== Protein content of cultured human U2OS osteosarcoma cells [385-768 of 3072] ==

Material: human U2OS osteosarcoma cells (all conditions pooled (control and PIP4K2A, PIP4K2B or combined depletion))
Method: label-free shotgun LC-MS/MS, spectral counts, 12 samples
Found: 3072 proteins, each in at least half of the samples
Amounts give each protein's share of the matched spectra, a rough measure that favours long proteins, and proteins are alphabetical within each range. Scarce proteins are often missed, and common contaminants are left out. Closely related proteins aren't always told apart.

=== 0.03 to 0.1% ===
ABCE1 – ATP-binding cassette sub-family E member 1
ABCF1 – ATP-binding cassette sub-family F member 1
ACAT2 – Acetyl-CoA acetyltransferase, cytosolic
ACOT1 – Acyl-coenzyme A thioesterase 1
ACOT7 – Cytosolic acyl coenzyme A thioester hydrolase
ACSL3 – Fatty acid CoA ligase Acsl3
ACTR1A – Alpha-centractin
ADAR – Double-stranded RNA-specific adenosine deaminase
ADH5 – Alcohol dehydrogenase class-3
ADSL – Adenylosuccinate lyase
AFG3L2 – Mitochondrial inner membrane m-AAA protease component AFG3L2
AGPS – Alkyldihydroxyacetonephosphate synthase, peroxisomal
AIMP1 – Aminoacyl tRNA synthase complex-interacting multifunctional protein 1
AK2 – Adenylate kinase 2, mitochondrial
AKR1B1 – Aldo-keto reductase family 1 member B1
ALDH1B1 – Aldehyde dehydrogenase X, mitochondrial
ALDH2 – Aldehyde dehydrogenase, mitochondrial
ALDH7A1 – Alpha-aminoadipic semialdehyde dehydrogenase
ALDH9A1 – 4-trimethylaminobutyraldehyde dehydrogenase
ALYREF – THO complex subunit 4
AMPD2 – AMP deaminase 2
ANLN – Anillin
ANXA3 – Annexin A3
ANXA7 – Annexin A7
AP1B1 – AP-1 complex subunit beta-1
AP1M1 – AP-1 complex subunit mu-1
AP2M1 – AP-2 complex subunit mu
APEH – Acylamino-acid-releasing enzyme
API5 – Apoptosis inhibitor 5
ARCN1 – Coatomer subunit delta
ARF3 – ADP-ribosylation factor 3
ARHGDIA – Rho GDP-dissociation inhibitor 1
ARPC1B – Actin-related protein 2/3 complex subunit 1B
ARPC2 – Actin-related protein 2/3 complex subunit 2
ATL3 – Atlastin-3
ATP2A2 – Sarcoplasmic/endoplasmic reticulum calcium ATPase 2
ATP5PO – ATP synthase peripheral stalk subunit OSCP, mitochondrial
ATP6V1A – V-type proton ATPase catalytic subunit A
ATP6V1B2 – V-type proton ATPase subunit B, brain isoform
BAG2 – BAG family molecular chaperone regulator 2
BCCIP – BRCA2 and CDKN1A-interacting protein
BLVRB – Flavin reductase (NADPH)
BMS1 – Ribosome biogenesis protein BMS1 homolog
BOP1 – Ribosome biogenesis protein BOP1
BTF3 – Transcription factor BTF3
BUB3 – Mitotic checkpoint protein BUB3
BZW1 – eIF5-mimic protein 2
C1QBP – Complement component 1 Q subcomponent-binding protein, mitochondrial
CALB2 – Calretinin
CALD1 – Caldesmon
CALU – Calumenin
CAPN1 – Calpain-1 catalytic subunit
CAPNS1 – Calpain small subunit 1
CAPRIN1 – Caprin-1
CAVIN1 – Caveolae-associated protein 1
CBR1 – Carbonyl reductase [NADPH] 1
CCAR2 – Cell cycle and apoptosis regulator protein 2
CDC37 – Hsp90 co-chaperone Cdc37
CDC5L – Cell division cycle 5-like protein
CDV3 – Protein CDV3 homolog
CHORDC1 – Cysteine and histidine-rich domain-containing protein 1
CLUH – Clustered mitochondria protein homolog
CNN3 – Calponin-3
CNOT1 – CCR4-NOT transcription complex subunit 1
COPS4 – COP9 signalosome complex subunit 4
COPS5 – COP9 signalosome complex subunit 5
CORO1C – Coronin-1C
COTL1 – Coactosin-like protein
CPNE3 – Copine-3
CPSF1 – Cleavage and polyadenylation specificity factor subunit 1
CS – Citrate synthase, mitochondrial
CSNK2A1 – Casein kinase II subunit alpha
CSTF2 – Cleavage stimulation factor subunit 2
CTNNA1 – Catenin alpha-1
CTSD – Cathepsin D
CTTN – Src substrate cortactin
CUL4A – Cullin-4A
CYB5R3 – NADH-cytochrome b5 reductase 3
CYFIP1 – Cytoplasmic FMR1-interacting protein 1
CYRIB – CYFIP-related Rac1 interactor B
DBI – Acyl-CoA-binding protein
DBN1 – Drebrin
DBNL – Drebrin-like protein
DCTN1 – Dynactin subunit 1
DCTN2 – Dynactin subunit 2
DDOST – Dolichyl-diphosphooligosaccharide--protein glycosyltransferase 48 kDa subunit
DDT – D-dopachrome decarboxylase
DDX19A – ATP-dependent RNA helicase DDX19A
DDX27 – Probable ATP-dependent RNA helicase DDX27
DDX42 – ATP-dependent RNA helicase DDX42
DDX46 – Probable ATP-dependent RNA helicase DDX46
DDX47 – Probable ATP-dependent RNA helicase DDX47
DDX6 – Probable ATP-dependent RNA helicase DDX6
DHRS2 – Dehydrogenase/reductase SDR family member 2, mitochondrial
DHX30 – ATP-dependent RNA helicase DHX30
DLAT – Dihydrolipoyllysine-residue acetyltransferase component of pyruvate dehydrogenase complex, mitochondrial
DLD – Dihydrolipoyl dehydrogenase, mitochondrial
DNAJA2 – DnaJ homolog subfamily A member 2
DNAJC9 – DnaJ homolog subfamily C member 9
DPYSL3 – Dihydropyrimidinase-related protein 3
DRG1 – Developmentally-regulated GTP-binding protein 1
ECHS1 – Enoyl-CoA hydratase, mitochondrial
ECPAS – Proteasome adapter and scaffold protein ECM29
EEF1B2 – Elongation factor 1-beta
EFHD2 – EF-hand domain-containing protein D2
EIF2A – Eukaryotic translation initiation factor 2A
EIF2AK2 – Interferon-induced, double-stranded RNA-activated protein kinase
EIF2S2 – Eukaryotic translation initiation factor 2 subunit 2
EIF3D – Eukaryotic translation initiation factor 3 subunit D
EIF3F – Eukaryotic translation initiation factor 3 subunit F
EIF3G – Eukaryotic translation initiation factor 3 subunit G
EIF3H – Eukaryotic translation initiation factor 3 subunit H
EIF3I – Eukaryotic translation initiation factor 3 subunit I
EIF3J – Eukaryotic translation initiation factor 3 subunit J
EIF6 – Eukaryotic translation initiation factor 6
ELAVL1 – ELAV-like protein 1
ERO1A – ERO1-like protein alpha
ERP29 – Endoplasmic reticulum resident protein 29
ESD – S-formylglutathione hydrolase
ETF1 – Eukaryotic peptide chain release factor subunit 1
ETFA – Electron transfer flavoprotein subunit alpha, mitochondrial
FABP5 – Fatty acid-binding protein 5
FARSA – Phenylalanine--tRNA ligase alpha subunit
FARSB – Phenylalanine--tRNA ligase beta subunit
FBL – rRNA 2'-O-methyltransferase fibrillarin
FEN1 – Flap endonuclease 1
FERMT2 – Fermitin family homolog 2
FH – Fumarate hydratase, mitochondrial
FKBP10 – Peptidyl-prolyl cis-trans isomerase FKBP10
FKBP3 – Peptidyl-prolyl cis-trans isomerase FKBP3
FLII – Protein flightless-1 homolog
FUS – RNA-binding protein FUS
FXR1 – RNA-binding protein FXR1
GALE – UDP-glucose 4-epimerase
GDI1 – Rab GDP dissociation inhibitor alpha
GLO1 – Lactoylglutathione lyase
GLRX3 – Glutaredoxin-3
GLUD1 – Glutamate dehydrogenase 1, mitochondrial
GNPNAT1 – Glucosamine 6-phosphate N-acetyltransferase
GRSF1 – G-rich sequence factor 1
GSN – Gelsolin
GSPT1 – Eukaryotic peptide chain release factor GTP-binding subunit ERF3A
GSS – Glutathione synthetase
GSTO1 – Glutathione S-transferase omega-1
HARS1 – Histidine--tRNA ligase, cytoplasmic
HCFC1 – Host cell factor 1
HDGF – Hepatoma-derived growth factor
HEATR1 – HEAT repeat-containing protein 1
HEBP1 – Heme-binding protein 1
HINT1 – Adenosine 5'-monophosphoramidase HINT1
HM13 – Signal peptide peptidase
HMGA1 – High mobility group protein HMG-I/HMG-Y
HMGB2 – High mobility group protein B2
HMGCS1 – Hydroxymethylglutaryl-CoA synthase, cytoplasmic
HNRNPAB – Heterogeneous nuclear ribonucleoprotein A/B
HNRNPD – Heterogeneous nuclear ribonucleoprotein D0
HNRNPF – Heterogeneous nuclear ribonucleoprotein F
HNRNPH3 – Heterogeneous nuclear ribonucleoprotein H3
HNRNPUL1 – Heterogeneous nuclear ribonucleoprotein U-like protein 1
HSD17B10 – 3-hydroxyacyl-CoA dehydrogenase type-2
IDH1 – Isocitrate dehydrogenase [NADP] cytoplasmic
IGF2BP2 – Insulin-like growth factor 2 mRNA-binding protein 2
IL18 – Interleukin-18
IMMT – MICOS complex subunit MIC60
IPO9 – Importin-9
ITGB1 – Integrin beta-1
KHDRBS1 – KH domain-containing, RNA-binding, signal transduction-associated protein 1
KLC2 – Kinesin light chain 2
KPNA3 – Importin subunit alpha-4
LAP3 – Cytosol aminopeptidase
LARP1 – La-related protein 1
LASP1 – LIM and SH3 domain protein 1
LIMA1 – LIM domain and actin-binding protein 1
LMAN1 – Protein ERGIC-53
LMNB2 – Lamin-B2
MACF1 – Microtubule-actin cross-linking factor 1, isoforms 1/2/3/4/5
MACROH2A1 – Core histone macro-H2A.1
MAGEA4 – Melanoma-associated antigen 4
MAPK1 – Mitogen-activated protein kinase 1
MAT2A – S-adenosylmethionine synthase isoform type-2
MDH1 – Malate dehydrogenase, cytoplasmic
MIF – Macrophage migration inhibitory factor
MOGS – Mannosyl-oligosaccharide glucosidase
MRTO4 – mRNA turnover protein 4 homolog
MTA2 – Metastasis-associated protein MTA2
MTHFD1L – Monofunctional C1-tetrahydrofolate synthase, mitochondrial
MTREX – Exosome RNA helicase MTR4
NAA15 – N-alpha-acetyltransferase 15, NatA auxiliary subunit
NACA – Nascent polypeptide-associated complex subunit alpha
NAT10 – RNA cytidine acetyltransferase
NCKAP1 – Nck-associated protein 1
NDUFS1 – NADH-ubiquinone oxidoreductase 75 kDa subunit, mitochondrial
NES – Nestin
NIBAN2 – Protein Niban 2
NME1 – Nucleoside diphosphate kinase A
NNMT – Nicotinamide N-methyltransferase
NNT – NAD(P) transhydrogenase, mitochondrial
NOP56 – Nucleolar protein 56
NPLOC4 – Nuclear protein localization protein 4 homolog
NQO1 – NAD(P)H dehydrogenase [quinone] 1
NSFL1C – NSFL1 cofactor p47
NUDC – Nuclear migration protein nudC
NUDT21 – Cleavage and polyadenylation specificity factor subunit 5
NUDT5 – ADP-sugar pyrophosphatase
NUP155 – Nuclear pore complex protein Nup155
NUP205 – Nuclear pore complex protein Nup205
NUP214 – Nuclear pore complex protein Nup214
NUP93 – Nuclear pore complex protein Nup93
OAT – Ornithine aminotransferase, mitochondrial
OTUB1 – Ubiquitin thioesterase OTUB1
PABPC4 – Polyadenylate-binding protein 4
PARK7 – Parkinson disease protein 7
PBK – Lymphokine-activated killer T-cell-originated protein kinase
PCBP2 – Poly(rC)-binding protein 2
PCMT1 – Protein-L-isoaspartate(D-aspartate) O-methyltransferase
PCNA – Proliferating cell nuclear antigen
PDHB – Pyruvate dehydrogenase E1 component subunit beta, mitochondrial
PDLIM7 – PDZ and LIM domain protein 7
PEA15 – Astrocytic phosphoprotein PEA-15
PEBP1 – Phosphatidylethanolamine-binding protein 1
PES1 – Pescadillo homolog
PFAS – Phosphoribosylformylglycinamidine synthase
PFKP – ATP-dependent 6-phosphofructokinase, platelet type
PGM1 – Phosphoglucomutase-1
PGM2 – Phosphopentomutase
PLAA – Phospholipase A-2-activating protein
PLIN3 – Perilipin-3
PLOD2 – Procollagen-lysine,2-oxoglutarate 5-dioxygenase 2
PLOD3 – Multifunctional procollagen lysine hydroxylase and glycosyltransferase LH3
PPP2CB – Serine/threonine-protein phosphatase 2A catalytic subunit beta isoform
PPP2R1B – Serine/threonine-protein phosphatase 2A 65 kDa regulatory subunit A beta isoform
PRDX3 – Thioredoxin-dependent peroxide reductase, mitochondrial
PRDX4 – Peroxiredoxin-4
PRDX5 – Peroxiredoxin-5, mitochondrial
PRMT5 – Protein arginine N-methyltransferase 5
PSMA1 – Proteasome subunit alpha type-1
PSMA2 – Proteasome subunit alpha type-2
PSMA3 – Proteasome subunit alpha type-3
PSMA4 – Proteasome subunit alpha type-4
PSMA5 – Proteasome subunit alpha type-5
PSMA6 – Proteasome subunit alpha type-6
PSMB1 – Proteasome subunit beta type-1
PSMB3 – Proteasome subunit beta type-3
PSMD12 – 26S proteasome non-ATPase regulatory subunit 12
PSMD4 – 26S proteasome non-ATPase regulatory subunit 4
PSMD6 – 26S proteasome non-ATPase regulatory subunit 6
PSMD7 – 26S proteasome non-ATPase regulatory subunit 7
PSMD8 – 26S proteasome non-ATPase regulatory subunit 8
PSME1 – Proteasome activator complex subunit 1
PSME3 – Proteasome activator complex subunit 3
PSME4 – Proteasome activator complex subunit 4
PTPN11 – Tyrosine-protein phosphatase non-receptor type 11
PYCR1 – Pyrroline-5-carboxylate reductase 1, mitochondrial
PYGB – Glycogen phosphorylase, brain form
RAB11B – Ras-related protein Rab-11B
RAB14 – Ras-related protein Rab-14
RAB1A – Ras-related protein Rab-1A
RAB2A – Ras-related protein Rab-2A
RAB7A – Ras-related protein Rab-7a
RAD23B – UV excision repair protein RAD23 homolog B
RANBP1 – Ran-specific GTPase-activating protein
RANBP2 – E3 SUMO-protein ligase RanBP2
RBBP4 – Histone-binding protein RBBP4
RBM14 – RNA-binding protein 14
RBM25 – RNA-binding protein 25
RBM39 – RNA-binding protein 39
RCC1 – Regulator of chromosome condensation
RCC2 – Protein RCC2
RCN1 – Reticulocalbin-1
RECQL – ATP-dependent DNA helicase Q1
RHOC – Rho-related GTP-binding protein RhoC
RNH1 – Ribonuclease inhibitor
RNPEP – Aminopeptidase B
RPA1 – Replication protein A 70 kDa DNA-binding subunit
RPL10A – Large ribosomal subunit protein uL1
RPL12 – Large ribosomal subunit protein uL11
RPL13 – Large ribosomal subunit protein eL13
RPL13A – Large ribosomal subunit protein uL13
RPL15 – Large ribosomal subunit protein eL15
RPL18 – Large ribosomal subunit protein eL18
RPL18A – Large ribosomal subunit protein eL20
RPL21 – Large ribosomal subunit protein eL21
RPL23A – Large ribosomal subunit protein uL23
RPL27 – Large ribosomal subunit protein eL27
RPL32 – Large ribosomal subunit protein eL32
RPL38 – Large ribosomal subunit protein eL38
RPL8 – Large ribosomal subunit protein uL2
RPL9 – Large ribosomal subunit protein uL6
RPS10 – Small ribosomal subunit protein eS10
RPS11 – Small ribosomal subunit protein uS17
RPS12 – Small ribosomal subunit protein eS12
RPS13 – Small ribosomal subunit protein uS15
RPS14 – Small ribosomal subunit protein uS11
RPS15A – Small ribosomal subunit protein uS8
RPS17 – Small ribosomal subunit protein eS17
RPS18 – Small ribosomal subunit protein uS13
RPS21 – Small ribosomal subunit protein eS21
RPS24 – Small ribosomal subunit protein eS24
RPS27A – Ubiquitin-ribosomal protein eS31 fusion protein
RPS5 – Small ribosomal subunit protein uS7
RPS6 – Small ribosomal subunit protein eS6
RRM1 – Ribonucleoside-diphosphate reductase large subunit
RRP12 – RRP12-like protein
RTN4 – Reticulon-4
RTRAF – RNA transcription, translation and transport factor protein
S100A10 – Protein S100-A10
SAFB – Scaffold attachment factor B1
SBDS – Ribosome maturation protein SBDS
SCFD1 – Sec1 family domain-containing protein 1
SCRIB – Protein scribble homolog
SEC22B – Vesicle-trafficking protein SEC22b
SEC24C – Protein transport protein Sec24C
SEC31A – Protein transport protein Sec31A
SEPTIN11 – Septin-11
SET – Protein SET
SF1 – Splicing factor 1
SFXN1 – Sideroflexin-1
SLC25A13 – Electrogenic aspartate/glutamate antiporter SLC25A13, mitochondrial
SMARCA5 – SWI/SNF-related matrix-associated actin-dependent regulator of chromatin subfamily A member 5
SMC3 – Structural maintenance of chromosomes protein 3
SMU1 – WD40 repeat-containing protein SMU1
SNRNP70 – U1 small nuclear ribonucleoprotein 70 kDa
SNRPD2 – Small nuclear ribonucleoprotein Sm D2
SOD1 – Superoxide dismutase [Cu-Zn]
SRI – Sorcin
SRP54 – Signal recognition particle subunit SRP54
SRP68 – Signal recognition particle subunit SRP68
SRSF6 – Serine/arginine-rich splicing factor 6
SSRP1 – FACT complex subunit SSRP1
ST13 – Hsc70-interacting protein
STAT3 – Signal transducer and activator of transcription 3
STAU1 – Double-stranded RNA-binding protein Staufen homolog 1
STMN1 – Stathmin
STOML2 – Stomatin-like protein 2, mitochondrial
SUB1 – Activated RNA polymerase II transcriptional coactivator p15
SUPT5H – Transcription elongation factor SPT5
TALDO1 – Transaldolase
TARDBP – TAR DNA-binding protein 43
TBCA – Tubulin-specific chaperone A
TFAM – Transcription factor A, mitochondrial
TFG – Protein TFG
THRAP3 – Thyroid hormone receptor-associated protein 3
TIMM44 – Mitochondrial import inner membrane translocase subunit TIM44
TJP2 – Tight junction protein 2
TMPO – Lamina-associated polypeptide 2, isoform alpha
TOMM34 – Mitochondrial import receptor subunit TOM34
TOMM70 – Mitochondrial import receptor subunit TOM70
TOP1 – DNA topoisomerase 1
TPD52L2 – Tumor protein D54
TRMT10C – tRNA methyltransferase 10 homolog C
TTLL12 – Tubulin--tyrosine ligase-like protein 12
TUBB2A – Tubulin beta-2A chain
TUBB3 – Tubulin beta-3 chain
TUBB4B – Tubulin beta-4B chain
TWF1 – Twinfilin-1
TWF2 – Twinfilin-2
TXLNA – Alpha-taxilin
TXNDC5 – Thioredoxin domain-containing protein 5
TXNL1 – Thioredoxin-like protein 1
U2AF2 – Splicing factor U2AF 65 kDa subunit
UBA2 – SUMO-activating enzyme subunit 2
UBAP2L – Ubiquitin-associated protein 2-like
UBE2I – SUMO-conjugating enzyme UBC9
UBE2K – Ubiquitin-conjugating enzyme E2 K
UBE2L3 – Ubiquitin-conjugating enzyme E2 L3
UBE2O – (E3-independent) E2 ubiquitin-conjugating enzyme
UBQLN1 – Ubiquilin-1
UBR4 – E3 ubiquitin-protein ligase UBR4
UGDH – UDP-glucose 6-dehydrogenase
UMPS – Uridine 5'-monophosphate synthase
UQCRC1 – Cytochrome b-c1 complex subunit 1, mitochondrial
USO1 – General vesicular transport factor p115
USP9X – Ubiquitin carboxyl-terminal hydrolase 9X
VAPA – Vesicle-associated membrane protein-associated protein A
VASP – Vasodilator-stimulated phosphoprotein
VAT1 – Synaptic vesicle membrane protein VAT-1 homolog
VPS35 – Vacuolar protein sorting-associated protein 35
WARS1 – Tryptophan--tRNA ligase, cytoplasmic
XRN2 – 5'-3' exoribonuclease 2
YBX3 – Y-box-binding protein 3
YWHAB – 14-3-3 protein beta/alpha
YWHAH – 14-3-3 protein eta
YWHAQ – 14-3-3 protein theta
ZYX – Zyxin